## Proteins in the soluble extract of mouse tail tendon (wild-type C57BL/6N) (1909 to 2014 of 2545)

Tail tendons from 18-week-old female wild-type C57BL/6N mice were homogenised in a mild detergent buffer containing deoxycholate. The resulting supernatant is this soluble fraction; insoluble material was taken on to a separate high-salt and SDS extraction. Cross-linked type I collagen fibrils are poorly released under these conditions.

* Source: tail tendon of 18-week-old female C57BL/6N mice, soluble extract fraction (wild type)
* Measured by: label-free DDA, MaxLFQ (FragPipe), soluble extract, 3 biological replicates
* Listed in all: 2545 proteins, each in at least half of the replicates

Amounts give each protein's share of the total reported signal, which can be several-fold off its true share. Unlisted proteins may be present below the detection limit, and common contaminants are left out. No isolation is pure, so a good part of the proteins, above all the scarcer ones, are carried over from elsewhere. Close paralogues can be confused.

{"Symbol": "Ctsa", "Accession": "P16675", "Protein": "Lysosomal protective protein", "Amount (ppm)": 31, "Found in": "3/3"}
{"Symbol": "Smarca5", "Accession": "Q91ZW3", "Protein": "SWI/SNF-related matrix-associated actin-dependent regulator of chromatin subfamily A member 5", "Amount (ppm)": 31, "Found in": "3/3"}
{"Symbol": "Col6a6", "Accession": "Q8C6K9", "Protein": "Collagen alpha-6(VI) chain", "Amount (ppm)": 31, "Found in": "3/3"}
{"Symbol": "Pkd2", "Accession": "O35245", "Protein": "Polycystin-2", "Amount (ppm)": 31, "Found in": "3/3"}
{"Symbol": "Impdh2", "Accession": "P24547", "Protein": "Inosine-5'-monophosphate dehydrogenase 2", "Amount (ppm)": 30, "Found in": "3/3"}
{"Symbol": "Hagh", "Accession": "Q99KB8", "Protein": "Hydroxyacylglutathione hydrolase, mitochondrial", "Amount (ppm)": 30, "Found in": "3/3"}
{"Symbol": "Ankfy1", "Accession": "Q810B6", "Protein": "Rabankyrin-5", "Amount (ppm)": 30, "Found in": "3/3"}
{"Symbol": "Ybx1", "Accession": "P62960", "Protein": "Y-box-binding protein 1", "Amount (ppm)": 30, "Found in": "3/3"}
{"Symbol": "Rabgap1", "Accession": "A2AWA9", "Protein": "Rab GTPase-activating protein 1", "Amount (ppm)": 30, "Found in": "2/3"}
{"Symbol": "Kank4", "Accession": "Q6P9J5", "Protein": "KN motif and ankyrin repeat domain-containing protein 4", "Amount (ppm)": 30, "Found in": "2/3"}
{"Symbol": "Jchain", "Accession": "P01592", "Protein": "Immunoglobulin J chain", "Amount (ppm)": 30, "Found in": "2/3"}
{"Symbol": "Kct2", "Accession": "Q8K201", "Protein": "Keratinocyte-associated transmembrane protein 2", "Amount (ppm)": 30, "Found in": "2/3"}
{"Symbol": "Stk24", "Accession": "Q99KH8", "Protein": "Serine/threonine-protein kinase 24", "Amount (ppm)": 30, "Found in": "3/3"}
{"Symbol": "Vps52", "Accession": "Q8C754", "Protein": "Vacuolar protein sorting-associated protein 52 homolog", "Amount (ppm)": 30, "Found in": "2/3"}
{"Symbol": "Ppp1r7", "Accession": "Q3UM45", "Protein": "Protein phosphatase 1 regulatory subunit 7", "Amount (ppm)": 30, "Found in": "3/3"}
{"Symbol": "Aifm2", "Accession": "Q8BUE4", "Protein": "Ferroptosis suppressor protein 1", "Amount (ppm)": 30, "Found in": "3/3"}
{"Symbol": "Serhl", "Accession": "Q9EPB5", "Protein": "Serine hydrolase-like protein", "Amount (ppm)": 30, "Found in": "2/3"}
{"Symbol": "Trappc12", "Accession": "Q8K2L8", "Protein": "Trafficking protein particle complex subunit 12", "Amount (ppm)": 30, "Found in": "3/3"}
{"Symbol": "Fkbp2", "Accession": "P45878", "Protein": "Peptidyl-prolyl cis-trans isomerase FKBP2", "Amount (ppm)": 30, "Found in": "3/3"}
{"Symbol": "Cpne1", "Accession": "Q8C166", "Protein": "Copine-1", "Amount (ppm)": 30, "Found in": "3/3"}
{"Symbol": "Lmf2", "Accession": "Q8C3X8", "Protein": "Lipase maturation factor 2", "Amount (ppm)": 30, "Found in": "2/3"}
{"Symbol": "Armc1", "Accession": "Q9D7A8", "Protein": "Armadillo repeat-containing protein 1", "Amount (ppm)": 30, "Found in": "3/3"}
{"Symbol": "Igsf8", "Accession": "Q8R366", "Protein": "Immunoglobulin superfamily member 8", "Amount (ppm)": 30, "Found in": "3/3"}
{"Symbol": "Mat2b", "Accession": "Q99LB6", "Protein": "Methionine adenosyltransferase 2 subunit beta", "Amount (ppm)": 30, "Found in": "3/3"}
{"Symbol": "Psmd9", "Accession": "Q9CR00", "Protein": "26S proteasome non-ATPase regulatory subunit 9", "Amount (ppm)": 30, "Found in": "3/3"}
{"Symbol": "Gmfb", "Accession": "Q9CQI3", "Protein": "Glia maturation factor beta", "Amount (ppm)": 30, "Found in": "3/3"}
{"Symbol": "Nup62", "Accession": "Q63850", "Protein": "Nuclear pore glycoprotein p62", "Amount (ppm)": 30, "Found in": "3/3"}
{"Symbol": "Hnrnpll", "Accession": "Q921F4", "Protein": "Heterogeneous nuclear ribonucleoprotein L-like", "Amount (ppm)": 30, "Found in": "3/3"}
{"Symbol": "Xxylt1", "Accession": "Q3U4G3", "Protein": "Xyloside xylosyltransferase 1", "Amount (ppm)": 29, "Found in": "3/3"}
{"Symbol": "Cadm1", "Accession": "Q8R5M8", "Protein": "Cell adhesion molecule 1", "Amount (ppm)": 29, "Found in": "3/3"}
{"Symbol": "Vps25", "Accession": "Q9CQ80", "Protein": "Vacuolar protein-sorting-associated protein 25", "Amount (ppm)": 29, "Found in": "2/3"}
{"Symbol": "Mtor", "Accession": "Q9JLN9", "Protein": "Serine/threonine-protein kinase mTOR", "Amount (ppm)": 29, "Found in": "2/3"}
{"Symbol": "Hmgcl", "Accession": "P38060", "Protein": "Hydroxymethylglutaryl-CoA lyase, mitochondrial", "Amount (ppm)": 29, "Found in": "2/3"}
{"Symbol": "Pgm2l1", "Accession": "Q8CAA7", "Protein": "Glucose 1,6-bisphosphate synthase", "Amount (ppm)": 29, "Found in": "2/3"}
{"Symbol": "Ppme1", "Accession": "Q8BVQ5", "Protein": "Protein phosphatase methylesterase 1", "Amount (ppm)": 29, "Found in": "3/3"}
{"Symbol": "Acp1", "Accession": "Q9D358", "Protein": "Low molecular weight phosphotyrosine protein phosphatase", "Amount (ppm)": 29, "Found in": "3/3"}
{"Symbol": "Sf3b2", "Accession": "Q3UJB0", "Protein": "Splicing factor 3B subunit 2", "Amount (ppm)": 29, "Found in": "3/3"}
{"Symbol": "Mrpl22", "Accession": "Q8BU88", "Protein": "Large ribosomal subunit protein uL22m", "Amount (ppm)": 29, "Found in": "2/3"}
{"Symbol": "Hexb", "Accession": "P20060", "Protein": "Beta-hexosaminidase subunit beta", "Amount (ppm)": 29, "Found in": "3/3"}
{"Symbol": "Agl", "Accession": "F8VPN4", "Protein": "Glycogen debranching enzyme", "Amount (ppm)": 29, "Found in": "2/3"}
{"Symbol": "Rap2a", "Accession": "Q80ZJ1", "Protein": "Ras-related protein Rap-2a", "Amount (ppm)": 29, "Found in": "3/3"}
{"Symbol": "Rps29", "Accession": "P62274", "Protein": "Small ribosomal subunit protein uS14", "Amount (ppm)": 29, "Found in": "2/3"}
{"Symbol": "Atp9b", "Accession": "P98195", "Protein": "Probable phospholipid-transporting ATPase IIB", "Amount (ppm)": 29, "Found in": "2/3"}
{"Symbol": "Synj2bp", "Accession": "Q9D6K5", "Protein": "Synaptojanin-2-binding protein", "Amount (ppm)": 29, "Found in": "3/3"}
{"Symbol": "Fcgr2", "Accession": "P08101", "Protein": "Low affinity immunoglobulin gamma Fc region receptor II", "Amount (ppm)": 29, "Found in": "3/3"}
{"Symbol": "Dctn4", "Accession": "Q8CBY8", "Protein": "Dynactin subunit 4", "Amount (ppm)": 29, "Found in": "3/3"}
{"Symbol": "Cyba", "Accession": "Q61462", "Protein": "Cytochrome b-245 light chain", "Amount (ppm)": 29, "Found in": "3/3"}
{"Symbol": "Mccc1", "Accession": "Q99MR8", "Protein": "Methylcrotonoyl-CoA carboxylase subunit alpha, mitochondrial", "Amount (ppm)": 29, "Found in": "2/3"}
{"Symbol": "Rbbp7", "Accession": "Q60973", "Protein": "Histone-binding protein RBBP7", "Amount (ppm)": 29, "Found in": "3/3"}
{"Symbol": "Spart", "Accession": "Q8R1X6", "Protein": "Spartin", "Amount (ppm)": 29, "Found in": "3/3"}
{"Symbol": "Cd14", "Accession": "P10810", "Protein": "Monocyte differentiation antigen CD14", "Amount (ppm)": 29, "Found in": "3/3"}
{"Symbol": "Mtmr9", "Accession": "Q9Z2D0", "Protein": "Myotubularin-related protein 9", "Amount (ppm)": 28, "Found in": "3/3"}
{"Symbol": "Hsd17b8", "Accession": "P50171", "Protein": "(3R)-3-hydroxyacyl-CoA dehydrogenase", "Amount (ppm)": 28, "Found in": "3/3"}
{"Symbol": "Ppp1r12a", "Accession": "Q9DBR7", "Protein": "Protein phosphatase 1 regulatory subunit 12A", "Amount (ppm)": 28, "Found in": "2/3"}
{"Symbol": "Farsb", "Accession": "Q9WUA2", "Protein": "Phenylalanine--tRNA ligase beta subunit", "Amount (ppm)": 28, "Found in": "3/3"}
{"Symbol": "Farp1", "Accession": "F8VPU2", "Protein": "FERM, ARHGEF and pleckstrin domain-containing protein 1", "Amount (ppm)": 28, "Found in": "2/3"}
{"Symbol": "Slc43a3", "Accession": "A2AVZ9", "Protein": "Equilibrative nucleobase transporter 1", "Amount (ppm)": 28, "Found in": "3/3"}
{"Symbol": "Wnk1", "Accession": "P83741", "Protein": "Serine/threonine-protein kinase WNK1", "Amount (ppm)": 28, "Found in": "3/3"}
{"Symbol": "Ndufb6", "Accession": "Q3UIU2", "Protein": "NADH dehydrogenase [ubiquinone] 1 beta subcomplex subunit 6", "Amount (ppm)": 28, "Found in": "3/3"}
{"Symbol": "Rbx1", "Accession": "P62878", "Protein": "E3 ubiquitin-protein ligase RBX1", "Amount (ppm)": 28, "Found in": "2/3"}
{"Symbol": "Dpp3", "Accession": "Q99KK7", "Protein": "Dipeptidyl peptidase 3", "Amount (ppm)": 28, "Found in": "2/3"}
{"Symbol": "Armc10", "Accession": "Q9D0L7", "Protein": "Armadillo repeat-containing protein 10", "Amount (ppm)": 28, "Found in": "3/3"}
{"Symbol": "Rbm25", "Accession": "B2RY56", "Protein": "RNA-binding protein 25", "Amount (ppm)": 28, "Found in": "3/3"}
{"Symbol": "Snrnp40", "Accession": "Q6PE01", "Protein": "U5 small nuclear ribonucleoprotein 40 kDa protein", "Amount (ppm)": 28, "Found in": "3/3"}
{"Symbol": "Metap2", "Accession": "O08663", "Protein": "Methionine aminopeptidase 2", "Amount (ppm)": 28, "Found in": "2/3"}
{"Symbol": "Ppp1r12b", "Accession": "Q8BG95", "Protein": "Protein phosphatase 1 regulatory subunit 12B", "Amount (ppm)": 28, "Found in": "3/3"}
{"Symbol": "Mat2a", "Accession": "Q3THS6", "Protein": "S-adenosylmethionine synthase isoform type-2", "Amount (ppm)": 28, "Found in": "2/3"}
{"Symbol": "Ptbp3", "Accession": "Q8BHD7", "Protein": "Polypyrimidine tract-binding protein 3", "Amount (ppm)": 28, "Found in": "3/3"}
{"Symbol": "Mgat2", "Accession": "Q921V5", "Protein": "Alpha-1,6-mannosyl-glycoprotein 2-beta-N-acetylglucosaminyltransferase", "Amount (ppm)": 28, "Found in": "3/3"}
{"Symbol": "Cgnl1", "Accession": "Q6AW69", "Protein": "Cingulin-like protein 1", "Amount (ppm)": 28, "Found in": "3/3"}
{"Symbol": "Puf60", "Accession": "Q3UEB3", "Protein": "Poly(U)-binding-splicing factor PUF60", "Amount (ppm)": 28, "Found in": "2/3"}
{"Symbol": "Pfn2", "Accession": "Q9JJV2", "Protein": "Profilin-2", "Amount (ppm)": 28, "Found in": "2/3"}
{"Symbol": "Oxsr1", "Accession": "Q6P9R2", "Protein": "Serine/threonine-protein kinase OSR1", "Amount (ppm)": 28, "Found in": "3/3"}
{"Symbol": "Fat1", "Accession": "A0A087WRT4", "Protein": "FAT atypical cadherin 1", "Amount (ppm)": 28, "Found in": "2/3"}
{"Symbol": "Ckap5", "Accession": "A2AGT5", "Protein": "Cytoskeleton-associated protein 5", "Amount (ppm)": 28, "Found in": "3/3"}
{"Symbol": "Gsr", "Accession": "P47791", "Protein": "Glutathione reductase, mitochondrial", "Amount (ppm)": 28, "Found in": "3/3"}
{"Symbol": "Cdipt", "Accession": "Q8VDP6", "Protein": "CDP-diacylglycerol--inositol 3-phosphatidyltransferase", "Amount (ppm)": 28, "Found in": "2/3"}
{"Symbol": "Lbr", "Accession": "Q3U9G9", "Protein": "Delta(14)-sterol reductase LBR", "Amount (ppm)": 28, "Found in": "2/3"}
{"Symbol": "Man2a1", "Accession": "P27046", "Protein": "Alpha-mannosidase 2", "Amount (ppm)": 28, "Found in": "3/3"}
{"Symbol": "Kif21a", "Accession": "Q9QXL2", "Protein": "Kinesin-like protein KIF21A", "Amount (ppm)": 28, "Found in": "2/3"}
{"Symbol": "Dlg1", "Accession": "Q811D0", "Protein": "Disks large homolog 1", "Amount (ppm)": 27, "Found in": "3/3"}
{"Symbol": "Rab33b", "Accession": "O35963", "Protein": "Ras-related protein Rab-33B", "Amount (ppm)": 27, "Found in": "3/3"}
{"Symbol": "Snrpa", "Accession": "Q62189", "Protein": "U1 small nuclear ribonucleoprotein A", "Amount (ppm)": 27, "Found in": "2/3"}
{"Symbol": "Abcd3", "Accession": "P55096", "Protein": "ATP-binding cassette sub-family D member 3", "Amount (ppm)": 27, "Found in": "3/3"}
{"Symbol": "Sec62", "Accession": "Q8BU14", "Protein": "Translocation protein SEC62", "Amount (ppm)": 27, "Found in": "2/3"}
{"Symbol": "Auh", "Accession": "Q9JLZ3", "Protein": "Methylglutaconyl-CoA hydratase, mitochondrial", "Amount (ppm)": 27, "Found in": "3/3"}
{"Symbol": "Mink1", "Accession": "Q9JM52", "Protein": "Misshapen-like kinase 1", "Amount (ppm)": 27, "Found in": "3/3"}
{"Symbol": "Hgs", "Accession": "Q99LI8", "Protein": "Hepatocyte growth factor-regulated tyrosine kinase substrate", "Amount (ppm)": 27, "Found in": "2/3"}
{"Symbol": "Pdhx", "Accession": "Q8BKZ9", "Protein": "Pyruvate dehydrogenase protein X component, mitochondrial", "Amount (ppm)": 27, "Found in": "3/3"}
{"Symbol": "Eif1", "Accession": "P48024", "Protein": "Eukaryotic translation initiation factor 1", "Amount (ppm)": 27, "Found in": "2/3"}
{"Symbol": "Tmem214", "Accession": "Q8BM55", "Protein": "Transmembrane protein 214", "Amount (ppm)": 27, "Found in": "3/3"}
{"Symbol": "Bag1", "Accession": "Q60739", "Protein": "BAG family molecular chaperone regulator 1", "Amount (ppm)": 27, "Found in": "3/3"}
{"Symbol": "Gtpbp1", "Accession": "O08582", "Protein": "GTP-binding protein 1", "Amount (ppm)": 27, "Found in": "3/3"}
{"Symbol": "Rab22a", "Accession": "P35285", "Protein": "Ras-related protein Rab-22A", "Amount (ppm)": 27, "Found in": "2/3"}
{"Symbol": "Naalad2", "Accession": "Q9CZR2", "Protein": "N-acetylated-alpha-linked acidic dipeptidase 2", "Amount (ppm)": 27, "Found in": "3/3"}
{"Symbol": "Slc9a6", "Accession": "A1L3P4", "Protein": "Sodium/hydrogen exchanger 6", "Amount (ppm)": 27, "Found in": "3/3"}
{"Symbol": "Fkbp5", "Accession": "Q64378", "Protein": "Peptidyl-prolyl cis-trans isomerase FKBP5", "Amount (ppm)": 27, "Found in": "3/3"}
{"Symbol": "Commd2", "Accession": "Q8BXC6", "Protein": "COMM domain-containing protein 2", "Amount (ppm)": 26, "Found in": "3/3"}
{"Symbol": "Trim47", "Accession": "Q8C0E3", "Protein": "E3 ubiquitin-protein ligase TRIM47", "Amount (ppm)": 26, "Found in": "3/3"}
{"Symbol": "Diaph2", "Accession": "O70566", "Protein": "Protein diaphanous homolog 2", "Amount (ppm)": 26, "Found in": "3/3"}
{"Symbol": "Poglut3", "Accession": "G5E897", "Protein": "Protein O-glucosyltransferase 3", "Amount (ppm)": 26, "Found in": "3/3"}
{"Symbol": "Prpf8", "Accession": "Q99PV0", "Protein": "Pre-mRNA-processing-splicing factor 8", "Amount (ppm)": 26, "Found in": "2/3"}
{"Symbol": "Pdxdc1", "Accession": "Q99K01", "Protein": "Pyridoxal-dependent decarboxylase domain-containing protein 1", "Amount (ppm)": 26, "Found in": "3/3"}
{"Symbol": "Nek9", "Accession": "Q8K1R7", "Protein": "Serine/threonine-protein kinase Nek9", "Amount (ppm)": 26, "Found in": "2/3"}
{"Symbol": "Tmlhe", "Accession": "Q91ZE0", "Protein": "Trimethyllysine dioxygenase, mitochondrial", "Amount (ppm)": 26, "Found in": "3/3"}
{"Symbol": "Amacr", "Accession": "O09174", "Protein": "Alpha-methylacyl-CoA racemase", "Amount (ppm)": 26, "Found in": "2/3"}